**AKR1A1 Aldo-keto reductase family 1 member A1 in Macaca mulatta**

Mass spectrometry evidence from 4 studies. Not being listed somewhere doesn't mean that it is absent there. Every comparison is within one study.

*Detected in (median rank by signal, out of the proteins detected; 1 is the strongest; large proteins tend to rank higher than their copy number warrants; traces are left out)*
kidney: no. 190 of 5900 (1 study)
pancreas: no. 410 of 5300 (1 study)
spleen: no. 620 of 6400 (1 study)
femoral artery: no. 490 of 3500 (1 study)
thymus: no. 810 of 6800 (1 study)
lung: no. 800 of 6200 (1 study)
stomach: no. 830 of 6600 (1 study)
cecum: no. 830 of 6500 (1 study)
ovary: no. 730 of 4400 (1 study)
entorhinal cortex: no. 410 of 1300 (1 study)
duodenum: no. 880 of 5900 (1 study)
heart: no. 680 of 3300 (1 study)
skeletal muscle: no. 540 of 2000 (1 study)
primary visual cortex: no. 420 of 1200 (1 study)
skin of back: no. 890 of 5300 (1 study)
liver: no. 870 of 4900 (1 study)
seminal plasma: no. 520 of 1600 (1 study)
aortic arch: no. 900 of 4800 (1 study)
femoral vein: no. 750 of 3300 (1 study)
pituitary gland: no. 1200 of 7200 (1 study)
thyroid gland: no. 960 of 5000 (1 study)
adrenal gland: no. 1200 of 7100 (1 study)
uterus: no. 1000 of 4800 (1 study)
dorsolateral prefrontal cortex: no. 500 of 1100 (1 study)
carotid artery: no. 1000 of 4500 (1 study)
fallopian tube: no. 1300 of 6400 (1 study)
ileocecum: no. 1500 of 5300 (1 study)
facial skin: no. 1300 of 3400 (1 study)
hippocampus: no. 1900 of 5800 (1 study)
supramarginal gyrus: no. 2000 of 6200 (1 study)
hypothalamus: no. 2500 of 6100 (1 study)
superior temporal gyrus: no. 2600 of 6000 (1 study)
frontal pole: no. 2700 of 6000 (1 study)

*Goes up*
albumin-depleted amniotic fluid from pregnant rhesus macaques; gestation day 135 vs day 85: 1.4x (n=7)